Rattus norvegicus ATP-binding cassette sub-family C member 8 (Abcc8)

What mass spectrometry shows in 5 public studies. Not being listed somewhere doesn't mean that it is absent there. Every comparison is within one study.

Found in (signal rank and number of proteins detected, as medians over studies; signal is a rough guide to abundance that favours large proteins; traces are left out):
• INS-1E cells	no. 1500 of 10000 (1 study)
• INS-1 832/13 cells	no. 1800 of 3200 (1 study)
• frontal cortex	no. 3100 of 6700 (1 study)
• lateral septum	no. 2400 of 3800 (1 study)

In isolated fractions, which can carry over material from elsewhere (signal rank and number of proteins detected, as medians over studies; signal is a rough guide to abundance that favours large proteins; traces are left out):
• INS-1E cells, membranes	no. 670 of 9300 (1 study)
• INS-1E cells, nucleus	no. 1200 of 9300 (1 study)

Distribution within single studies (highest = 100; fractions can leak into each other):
• fractions of INS-1E cells: membranes 100, nucleus 71, whole 38, cytoplasm 2

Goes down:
• thapsigargin 200 nM (24 h) vs untreated, in rat INS-1E insulinoma cells: 1.3x (n=2)

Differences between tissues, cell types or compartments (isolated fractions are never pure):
• cytoplasm vs total lysate, in Rattus norvegicus INS-1E cells: 17x lower (n=3)
• membrane fraction vs total lysate, in Rattus norvegicus INS-1E cells: 2.1x higher (n=3)
• nucleus vs total lysate, in Rattus norvegicus INS-1E cells: 1.7x higher (n=3)